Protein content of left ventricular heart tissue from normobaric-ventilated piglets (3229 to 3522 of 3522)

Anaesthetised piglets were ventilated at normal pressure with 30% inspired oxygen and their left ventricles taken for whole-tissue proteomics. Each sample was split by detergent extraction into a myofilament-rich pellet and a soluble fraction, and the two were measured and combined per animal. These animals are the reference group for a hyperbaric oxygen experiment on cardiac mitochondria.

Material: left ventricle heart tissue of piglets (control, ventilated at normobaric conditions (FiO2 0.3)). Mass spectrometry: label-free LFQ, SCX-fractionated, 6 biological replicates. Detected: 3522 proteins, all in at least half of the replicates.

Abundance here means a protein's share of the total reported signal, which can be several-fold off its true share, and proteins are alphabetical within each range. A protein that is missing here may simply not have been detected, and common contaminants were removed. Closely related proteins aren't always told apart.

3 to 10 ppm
id,protein_id,protein
A0A286ZIL6,A0A286ZIL6,deleted
A0A286ZXI4,A0A286ZXI4,deleted
A0A287A791,A0A287A791,deleted
A0A287A9E6,A0A287A9E6,deleted
A0A287ACN7,A0A287ACN7,deleted
A0A287AI71,A0A287AI71,deleted
A0A287ANC8,A0A287ANC8,deleted
A0A287AV12,A0A287AV12,deleted
A0A287AWK4,A0A287AWK4,deleted
A0A287AZY0,A0A287AZY0,deleted
A0A287B639,A0A287B639,deleted
A0A287BGQ4,A0A287BGQ4,deleted
A0A287BII1,A0A287BII1,deleted
A0A287BMZ8,A0A287BMZ8,deleted
A0A287BP12,A0A287BP12,deleted
A0A5G2QK32,A0A5G2QK32,deleted
A0A5G2QWF3,A0A5G2QWF3,deleted
A0A5G2QYR3,A0A5G2QYR3,deleted
A0A5G2R8R1,A0A5G2R8R1,GB1/RHD3-type G domain-containing protein
A0A5G2RE29,A0A5G2RE29,deleted
A0A5G2RMC7,A0A5G2RMC7,deleted
ACOX3,A0A5G2R6F3,Acyl-coenzyme A oxidase
ACTR10,I3LHK5,Actin-related protein 10
AGPAT1,K7GP47,1-acyl-sn-glycerol-3-phosphate acyltransferase (EC 2.3.1.51)
AHCYL2,F1SMQ4,Adenosylhomocysteinase like 2
AKT2,A0A5G2R290,non-specific serine/threonine protein kinase (EC 2.7.11.1)
APOBR,A0A287AGN1,Apolipoprotein B receptor
ARFGEF2,A0A5G2QXW0,ADP ribosylation factor guanine nucleotide exchange factor 2
ARHGAP17,A0A287AG63,Rho GTPase activating protein 17 (Rho GTPase-activating protein 17 isoform 2)
ARHGAP30,F1S177,Rho GTPase activating protein 30
ARHGAP35,F1RM07,Rho GTPase-activating protein 35
ARK2N,A0A287A2F4,Chromosome 1 C18orf25 homolog (Uncharacterized protein C18orf25 isoform X2)
ASAP2,A0A5G2QVZ9,"ArfGAP with SH3 domain, ankyrin repeat and PH domain 2"
ASMTL,A0A287BDT0,Acetylserotonin O-methyltransferase like
ATG9A,A0A480SYV2,Autophagy-related protein 9
ATP6V0A1,F1S0R1,V-type proton ATPase subunit a
C5,A0A287AWP8,Complement C5
CBX5,F2Z5T3,Chromobox 5 (Chromobox homolog 5 tv3) (Chromobox protein homolog 5)
CCDC47,I3LAE8,PAT complex subunit CCDC47 (Coiled-coil domain-containing protein 47)
CCDC9,A0A287ABU0,Coiled-coil domain containing 9
CCDC90B,F1STU7,"Coiled-coil domain containing 90B (Coiled-coil domain-containing protein 90B, mitochondrial isoform 1)"
CDC42BPB,A0A287AY04,non-specific serine/threonine protein kinase (EC 2.7.11.1)
CDC42EP4,F1RV35,CDC42 effector protein 4
CETN2,A0A287A9T8,Centrin 2
CFAP36,F1SQK9,Cilia- and flagella-associated protein 36 (Coiled-coil domain-containing protein 104)
CHCHD5,F1SUA4,Coiled-coil-helix-coiled-coil-helix domain containing 5
CIAO1,F1SU35,Probable cytosolic iron-sulfur protein assembly protein CIAO1 (WD repeat-containing protein 39)
CNNM3,A0A287A4N8,Metal transporter
CNOT11,F1STG2,CCR4-NOT transcription complex subunit 11
COBLL1,A0A286ZK31,Cordon-bleu WH2 repeat protein like 1
CPSF2,F1SD85,Cleavage and polyadenylation specificity factor subunit 2 (Cleavage and polyadenylation specificity factor 100 kDa subunit)
CTNND2,A0A5G2RCT9,Catenin delta 2
CUEDC2,A0A286ZXC4,CUE domain containing 2 (CUE domain-containing protein 2)
CUL4B,I3L5M8,Cullin 4B
DAAM1,A0A287BN19,Disheveled-associated activator of morphogenesis 1
DCAF5,A0A5G2RCB6,DDB1 and CUL4 associated factor 5
DCTPP1,F1RG63,dCTP pyrophosphatase 1 (EC 3.6.1.12)
DDX60,A0A5G2QGU8,DExD/H-box helicase 60
DEK,F1RUH5,DEK proto-onco
DENND4A,F1SJK3,DENN domain containing 4A
DGAT1,A0A286ZKB2,O-acyltransferase
DHX29,F1SLN0,ATP-dependent RNA helicase DHX29 (EC 3.6.4.13) (DEAH box protein 29)
DIS3L2,A0A5G2QCV4,DIS3-like exonuclease 2 (EC 3.1.13.-)
DNAJB6,A0A286ZWP6,DnaJ heat shock protein family (Hsp40) member B6
DNTTIP2,A0A5G2RHJ7,Deoxynucleotidyltransferase terminal interacting protein 2
DPCD,F1S8U0,Protein DPCD
DPP9,A0A480KNR9,Dipeptidyl peptidase 9 (Dipeptidyl peptidase 9 isoform X2)
EDC4,F1S2J4,Enhancer of mRNA-decapping protein 4
EHBP1,A0A287AB72,EH domain binding protein 1
EMC3,F1SQC6,ER membrane protein complex subunit 3
ENAH,A0A5G2QNU8,ENAH actin regulator
EPS8,F1SQX2,Epidermal growth factor receptor pathway substrate 8
EVL,A0A287BM03,Enah/Vasp-like
EXOC2,A0A286ZZM4,Exocyst complex component 2
EXOC7,F1RW09,Exocyst complex component 7 (Exocyst complex component Exo70)
F1REY1,F1REY1,deleted
F1RXA1,F1RXA1,deleted
F1S098,F1S098,deleted
F1S417,F1S417,deleted
F1SFL6,F1SFL6,deleted
F1SJG5,F1SJG5,deleted
F1SR11,F1SR11,deleted
FAM111A,A0A287A0S3,FAM111 trypsin like peptidase A (Protein FAM111A)
FKBP10,F1S0M9,peptidylprolyl isomerase (EC 5.2.1.8)
FMNL1,A0A286ZTB5,Formin like 1
FNBP1,A0A5G2R7B8,Formin binding protein 1
GCC2,F1SU27,GRIP and coiled-coil domain containing 2 (GRIP and coiled-coil domain-containing protein 2)
GM2A,A0A5G2QVV6,Ganglioside GM2 activator (Ganglioside GM2 activator isoform X1)
GOLGA3,A0A287BTI4,Golgin A3
GPCPD1,A0A287B7N9,Glycerophosphocholine phosphodiesterase 1
GREB1L,A0A5G2QXD0,GREB1 like retinoic acid receptor coactivator
GSDMD,A0A286ZS54,Gasdermin D
GTPBP1,A0A287BQ09,GTP binding protein 1
HELZ,A0A287B474,Helicase with zinc finger
HMGN2,P80272,Non-histone chromosomal protein HMG-17
HSPA13,F1SK58,Heat shock protein family A (Hsp70) member 13
I3LGB6,I3LGB6,deleted
IFI44,F1S9T2,Interferon induced protein 44
IGFBP7,A0A287B8M8,Insulin like growth factor binding protein 7
IMPA2,I3LIH2,Inositol-1-monophosphatase (EC 3.1.3.25)
ITGA6,K7GT68,Integrin subunit alpha 6
ITM2B,Q52N47,Integral membrane protein 2B
ITPKC,F1RHA5,Kinase (EC 2.7.-.-)
ITSN1,A0A5G2Q9S5,Intersectin 1
KIF13B,F1RJP9,Kinesin-like protein
LCN2,F1RRX1,Lipocalin 2
LETMD1,A0A5G2QJI9,LETM1 domain containing 1
LMTK2,F1RFL2,Lemur tyrosine kinase 2
MAP4K4,A0A5G2RBK4,Mitogen-activated protein kinase kinase kinase kinase 4
MBD3,A0A5G2QKS4,Methyl-CpG binding domain protein 3
MBLAC1,A0A5G2R1J3,Metallo-beta-lactamase domain-containing protein 1 (Endoribonuclease MBLAC1)
MBOAT7,F1RNH0,Membrane bound O-acyltransferase domain containing 7
MCRIP2,F1RGT4,MAPK regulated corepressor interacting protein 2
ME1,Q29558,NADP-dependent malic enzyme
MEA1,Q95313,Male-enhanced antigen 1
MOGS,K7N7E7,Mannosyl-oligosaccharide glucosidase (EC 3.2.1.106)
MROH1,F1RSL4,Maestro heat like repeat family member 1
MRPL44,F1SR64,Large ribosomal subunit protein mL44
MTX3,A0A5G2RFP1,Metaxin
MVB12B,A0A287AAQ1,Multivesicular body subunit 12B
MYO1E,A0A5G2QRJ2,Myosin IE
NAA30,A0A287AHF2,"N-alpha-acetyltransferase 30, NatC catalytic subunit"
NDUFAF2,A0A287A6A8,NADH:ubiquinone oxidoreductase complex assembly factor 2
NEDD4L,A0A287B1R7,HECT-type E3 ubiquitin transferase (EC 2.3.2.26)
NFKB2,F1S861,Nuclear factor NF-kappa-B p100 subunit
NFKBIB,A0A480P7E9,NF-kappa-B inhibitor beta isoform 1 (NFKB inhibitor beta)
NMRAL1,A0A286ZPF2,NmrA like redox sensor 1
NPRL3,A0A5G2QDS6,GATOR complex protein NPRL3 (Nitrogen permease regulator 3-like protein)
NR3C1,Q9N1U3,Glucocorticoid receptor
NRDC,A0A287AKE0,Nardilysin convertase
NUP214,F1S0W9,Nucleoporin 214
OSBPL1A,A0A5G2QT92,Oxysterol-binding protein
OSBPL2,A0A286ZQP4,Oxysterol-binding protein
OTUD7B,F1SDG3,ubiquitinyl hydrolase 1 (EC 3.4.19.12)
PDIA5,A0A5G2R9R6,Protein disulfide isomerase family A member 5
PI4K2A,A0A287AVH6,Phosphatidylinositol 4-kinase type 2 (EC 2.7.1.67)
PLCB4,A0A287B1F3,"1-phosphatidylinositol 4,5-bisphosphate phosphodiesterase (EC 3.1.4.11)"
PLCG1,A0A287BD27,"1-phosphatidylinositol 4,5-bisphosphate phosphodiesterase gamma (EC 3.1.4.11)"
PLOD3,A0A5G2QE34,procollagen-lysine 5-dioxygenase (EC 1.14.11.4)
PNPLA8,F1SAE6,Patatin like phospholipase domain containing 8
POLR2B,I3LGP4,DNA-directed RNA polymerase subunit beta (EC 2.7.7.6)
PPIC,A0A287AEA2,Peptidyl-prolyl cis-trans isomerase (PPIase) (EC 5.2.1.8)
PPM1K,A0A286ZX57,"Protein phosphatase, Mg2+/Mn2+ dependent 1K"
PRKAA1,Q09136,5'-AMP-activated protein kinase catalytic subunit alpha-1
PRRC1,A0A5G2QQN8,Proline rich coiled-coil 1
PRRC2A,A0A5G2R0F0,Proline rich coiled-coil 2A
PSME4,A0A287APQ3,Proteasome activator complex subunit 4 (Proteasome activator subunit 4)
PSMG2,A0A286ZXX4,Proteasome assembly chaperone 2
PTPN12,F1SB86,Tyrosine-protein phosphatase non-receptor type 12 (EC 3.1.3.48)
PTPRCAP,F1RUZ1,Protein tyrosine phosphatase receptor type C associated protein
RAB28,A0A287BHN2,"RAB28, member RAS onco family (RAB28, member RAS oncogene family)"
RABEP2,F1RFH8,"Rabaptin, RAB GTPase binding effector protein 2"
RABGEF1,F1RJI2,RAB guanine nucleotide exchange factor 1
RAD21,K7GRP9,RAD21 cohesin complex component
RALGAPA1,A0A5G2QAH7,Ral GTPase activating protein catalytic subunit alpha 1
RANBP2,A0A287BSJ6,RAN binding protein 2
RASA1,A0A5G2R9A8,RAS p21 protein activator 1
RMND1,A0A287AVV0,Required for meiotic nuclear division 1 homolog
RNF181,F1SVB7,Ring finger protein 181
RNF214,A0A287AE39,RING finger protein 214 isoform 1 (Ring finger protein 214)
RPAP3,A0A287B0E7,RNA polymerase II associated protein 3
RTF1,A0A5G2RBY6,"RTF1 homolog, Paf1/RNA polymerase II complex component"
SAMD4A,F1SFD4,Protein Smaug homolog 1 isoform 1 (Protein Smaug homolog 1 isoform X1) (Sterile alpha motif domain containing 4A)
SCLY,A0A5G2QTL9,Selenocysteine lyase
SCRIB,A0A287AZ68,Scribble planar cell polarity protein
SDF4,A0A286ZU24,45 kDa calcium-binding protein (Stromal cell-derived factor 4)
SEC16A,A0A286ZJC7,Protein transport protein sec16
SEMA3C,I3LBD8,Semaphorin-3C
SEPTIN5,A0A287A666,Septin
SETD9,F1SLK8,SET domain containing 9
SIL1,A0A5K1UHS3,SIL1 nucleotide exchange factor
SLAIN2,A0A5G2QXA0,SLAIN motif family member 2
SLC25A46,F1RLI6,Solute carrier family 25 member 46
SLTM,A0A287B4G7,SAFB like transcription modulator (SAFB-like transcription modulator isoform X5)
SMAD4,Q9GKQ9,Mothers against decapentaplegic homolog 4
SMARCA5,A0A286ZP73,"SWI/SNF related, matrix associated, actin dependent regulator of chromatin, subfamily a, member 5"
SMUG1,A0A5G2QFZ8,Single-strand-selective monofunctional uracil-DNA glycosylase 1
SNW1,I3L897,SNW domain-containing protein 1
SNX17,A0A5G2R118,Sorting nexin-17
SPAST,Q719N1,Spastin
SPTBN2,A0A286ZNA8,Spectrin beta chain
SRPK3,B8Y466,SRSF protein kinase 3
STAB1,A0A287BJE5,Stabilin 1
STK3,A0A5G2QV90,Serine/threonine kinase 3
SYMPK,F1RM40,Symplekin scaffold protein
TARS2,A0A5G2QQC2,threonine--tRNA ligase (EC 6.1.1.3) (Threonyl-tRNA synthetase)
TBC1D10B,F1RG61,TBC1 domain family member 10B
TIMM23B,A0A286ZKA7,Mitochondrial import inner membrane translocase subunit TIM23
TMEM245,A0A287AGM1,Transmembrane protein 245
TMPPE,A0A287ATG0,Transmembrane protein with metallophosphoesterase domain
TNPO2,F1SEX5,Transportin 2
TOP1,I3LHM3,DNA topoisomerase I (EC 5.6.2.1) (DNA topoisomerase 1)
TRMT10C,F1SL15,tRNA methyltransferase 10 homolog C
U2SURP,A0A287BSM7,U2 snRNP-associated SURP motif-containing protein
UAP1,A0A287B792,UDP-N-acetylglucosamine pyrophosphorylase 1
UBE2E3,A0A287BJ71,Ubiquitin conjugating enzyme E2 E3
USP4,F1SPT0,ubiquitinyl hydrolase 1 (EC 3.4.19.12)
VAMP5,A0A5G2QSG0,Vesicle associated membrane protein 5
VPS51,F1RQT6,Vacuolar protein sorting-associated protein 51 homolog
WASHC5,A0A287A0F4,WASH complex subunit 5 (WASH complex subunit strumpellin)
WDR48,A0A287BFD4,WD repeat-containing protein 48 (USP1-associated factor 1)
WIPF1,A0A287AFT4,WH2 domain-containing protein
XIAP,A0A287A6L6,X-linked inhibitor of apoptosis
ZC3H15,A0A5G2R3W6,Zinc finger CCCH domain-containing protein 15

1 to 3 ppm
gene_or_accession,accession,name
A0A286ZPH8,A0A286ZPH8,deleted
A0A286ZWB9,A0A286ZWB9,Uncharacterized protein
A0A287A5W2,A0A287A5W2,deleted
A0A287ALG3,A0A287ALG3,deleted
A0A287B0T0,A0A287B0T0,deleted
A0A287B5W7,A0A287B5W7,Cell growth-regulating nucleolar protein
A0A287BFT9,A0A287BFT9,Vacuolar protein sorting-associated protein 13D isoform 2
A0A287BJ57,A0A287BJ57,deleted
A0A287BM87,A0A287BM87,deleted
A0A480P7K9,A0A480P7K9,Importin-13
A0A5G2R683,A0A5G2R683,deleted
ACAP2,A0A287BB96,"Arf-GAP with coiled-coil, ANK repeat and PH domain-containing protein (Cnt-b) (Centaurin-beta)"
AFG2B,A0A287BG18,Spermatosis associated 5 like 1
AKAP6,I3L6S3,A-kinase anchor protein 6 (A-kinase anchor protein 6 isoform X1) (A-kinase anchoring protein 6)
AP2S1,A0A5G2QWL8,AP complex subunit sigma
BIRC6,F1S402,Baculoviral IAP repeat containing 6
C2H5orf15,A0A287B7K2,Chromosome 2 C5orf15 homolog (Keratinocyte-associated transmembrane protein 2)
CALCOCO1,A0A287AYQ8,Calcium binding and coiled-coil domain 1
CAMK2A,F1RL74,calcium/calmodulin-dependent protein kinase (EC 2.7.11.17)
CCDC150,A0A287B1E8,Coiled-coil domain containing 150
CCDC69,A0A287BPD7,Coiled-coil domain containing 69
CD109,F1RQH9,CD109 molecule
CHL1,A0A287AQ76,Cell adhesion molecule L1 like
COL6A5,A0A287BK35,Collagen type VI alpha 5 chain
CRLF3,A0A5G2QVN6,Cytokine receptor like factor 3
CTIF,A0A480Y7C8,CBP80/20-dependent translation initiation factor isoform X4 (Cap binding complex dependent translation initiation factor)
DERL1,A0A287BBB9,Derlin
DNAJC13,A0A5G2QLH8,DnaJ heat shock protein family (Hsp40) member C13
DOCK7,A0A5G2R550,Dedicator of cytokinesis 7
ELOVL1,A0A287BGL6,Elongation of very long chain fatty acids protein (EC 2.3.1.199) (Very-long-chain 3-oxoacyl-CoA synthase)
ENY2,A0A286ZK95,Transcription and mRNA export factor ENY2 (Enhancer of yellow 2 transcription factor homolog)
FGD5,F1SPI5,"FYVE, RhoGEF and PH domain containing 5"
FNDC1,F1SB59,Fibronectin type III domain containing 1
GRAMD4,A0A287AWW9,GRAM domain containing 4
HEATR6,A0A5G2QWX0,HEAT repeat-containing protein 6
HIGD1A,F1SRE7,"HIG1 domain family member 1A, mitochondrial isoform a (HIG1 hypoxia inducible domain family member 1A)"
INSR,F1SCK8,Tyrosine-protein kinase receptor (EC 2.7.10.1)
IQGAP2,F1S2H7,IQ motif containing GTPase activating protein 2
IWS1,A0A5G2RKV6,"Interacts with SUPT6H, CTD assembly factor 1"
KCMF1,A0A5G2Q6P4,E3 ubiquitin-protein ligase KCMF1 (RING-type E3 ubiquitin transferase KCMF1)
KIF3C,A0A287A5L7,Kinesin-like protein
LARP4,K7GMK7,La ribonucleoprotein 4
LOC100625207,A0A287AC95,ubiquitinyl hydrolase 1 (EC 3.4.19.12)
MAEA,A0A5G2Q8D4,RING-type E3 ubiquitin transferase (EC 2.3.2.27)
METTL22,F1RKX8,"Methyltransferase 22, Kin17 lysine"
MLX,A0A287AQX6,MAX dimerization protein MLX
MPRIP,A0A5G2R6A7,Myosin phosphatase Rho interacting protein
N4BP1,F1REY3,NEDD4-binding protein 1
NFYC,A0A286ZI30,Nuclear transcription factor Y subunit gamma
NOP10,A0A287B5Z8,Nucleolar protein 10
NUP85,A0A5G2QBQ0,Nuclear pore complex protein Nup85
NUP98,A0A287A6N7,Nuclear pore complex protein Nup98-Nup96
PDE2A,F1SUV3,Phosphodiesterase (EC 3.1.4.-)
PDE8A,F1RMJ6,Phosphodiesterase (EC 3.1.4.-)
PELP1,F1RFT3,"Proline, glutamate and leucine rich protein 1"
PLPP1,P60588,Phospholipid phosphatase 1
POLG2,A0A287AGJ1,"DNA polymerase subunit gamma-2, mitochondrial"
POLR2J,F1RKE4,DNA-directed RNA polymerase II subunit RPB11-a
PYCR1,A0A287A0V6,Pyrroline-5-carboxylate reductase (EC 1.5.1.2)
RAB3A,Q06AU3,Ras-related protein Rab-3A
RANBP6,F1SMM3,RAN binding protein 6 (Ran-binding protein 6 isoform 1) (Ran-binding protein 6 isoform X1)
RAPGEF1,F1S0W0,Rap guanine nucleotide exchange factor 1
RECQL,A0A287BGJ9,ATP-dependent DNA helicase (EC 3.6.4.12)
SARM1,I3L5V6,NAD(+) hydrolase SARM1
SEL1L,A0A5G2QE71,SEL1L adaptor subunit of ERAD E3 ubiquitin ligase
SGSH,F1RZ89,N-sulfoglucosamine sulfohydrolase
SMAD3,P84024,Mothers against decapentaplegic homolog 3
SYN1,F6PZQ8,Synapsin I
TBC1D15,A0A5G2QJP1,TBC1 domain family member 15
TBC1D5,A0A5G2QJK6,TBC1 domain family member 5
TBC1D9B,A0A287B5J0,TBC1 domain family member 9B
TCEAL3,F1RYC9,Transcription elongation factor A protein-like 3
TEK,K7GLN0,receptor protein-tyrosine kinase (EC 2.7.10.1)
TENT4B,A0A287B9Q1,Terminal nucleotidyltransferase 4B
TMEM33,A0A286ZXJ3,Transmembrane protein 33
TMTC3,F1SPX9,dolichyl-phosphate-mannose--protein mannosyltransferase (EC 2.4.1.109)
TOR3A,F1S6A3,Torsin family 3 member A
TRAFD1,F1RJM4,TRAF-type zinc finger domain containing 1
TRIP12,A0A287AWZ8,E3 ubiquitin-protein ligase (EC 2.3.2.26)
TTYH3,F1RI78,Protein tweety homolog
TXNIP,Q2HY40,Thioredoxin-interacting protein
UNC45A,F1RMH7,Unc-45 myosin chaperone A
URB1,A0A286ZYB9,URB1 ribosome biosis homolog
WAC,I3LEF7,WW domain containing adaptor with coiled-coil
WDFY1,A0A5G2QEU3,WD repeat and FYVE domain containing 1
ZBTB16,I3L7G9,Zinc finger and BTB domain containing 16
ZFAND3,A0A287A663,Zinc finger AN1-type containing 3

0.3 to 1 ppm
id,name
A0A286ZN11,deleted
F1RLQ7,deleted
LEO1,RNA polymerase-associated protein LEO1